Title: Plasmodium falciparum PF3D7_1320600 – Ras-related protein Rab-11A

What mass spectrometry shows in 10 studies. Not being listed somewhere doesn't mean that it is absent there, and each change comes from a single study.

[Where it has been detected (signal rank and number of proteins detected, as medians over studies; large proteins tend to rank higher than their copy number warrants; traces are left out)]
- stage V gametocytes — rank 66 of 2300 (1 study)
- gametocytes — rank 95 of 4300 (1 study)
- cultured cells — rank 170 of 3500 (3 studies, 140 to 360)
- cultured cells (Plasmodium falciparum with Homo sapiens) — rank 190 of 2500 (1 study)
- asexual blood stage (Plasmodium falciparum with Homo sapiens) — rank 540 of 5900 (1 study)

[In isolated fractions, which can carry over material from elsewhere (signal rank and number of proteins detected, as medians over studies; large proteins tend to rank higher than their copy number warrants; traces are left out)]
- gametocytes, 25-35% sucrose fraction — rank 28 of 1600 (1 study)
- gametocytes, 35-45% sucrose fraction — rank 57 of 1700 (1 study)
- gametocytes, 45-60% sucrose fraction — rank 64 of 1700 (1 study)

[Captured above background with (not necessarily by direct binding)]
- probe 1590 pull-down vs DMSO control [probe pull-downs from saponin-freed Plasmodium falciparum 3D7 blood-stage parasites]: quantified only in probe 1590 (n=3)
- probe 1591 pull-down vs DMSO control [probe pull-downs from saponin-freed Plasmodium falciparum 3D7 blood-stage parasites]: quantified only in probe 1591 (n=3)
- OZ727 probe (1 h) vs DMSO [click-chemistry pull-downs of alkylated proteins from Plasmodium falciparum-infected human red blood cells]: 110× (n=6)
- AA2 artemisinin probe (1 h) vs DMSO [click-chemistry pull-downs of alkylated proteins from Plasmodium falciparum-infected human red blood cells]: 3300× (n=3)
- Pfs230-FLAG pull-down vs wild-type (untagged) pull-down [anti-FLAG pull-downs from stage V gametocytes of Plasmodium falciparum NF54/iGP2]: 3.1× (n=3)